## Drosophila melanogaster Brummer, isoform B (bmm)

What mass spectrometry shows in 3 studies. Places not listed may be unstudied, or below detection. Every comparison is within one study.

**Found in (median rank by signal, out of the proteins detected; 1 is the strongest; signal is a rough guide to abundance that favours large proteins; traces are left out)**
- prepupa: #2600 of 6900 (1 study)

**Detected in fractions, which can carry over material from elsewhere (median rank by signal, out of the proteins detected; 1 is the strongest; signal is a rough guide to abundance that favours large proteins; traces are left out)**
- S2 cells, lipid droplets: #560 of 4100 (1 study)

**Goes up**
- fat body of third instar Drosophila melanogaster larvae; POLγ exonuclease-deficient mtDNA mutator vs tamas wild-type control: 2.9-fold (n=4)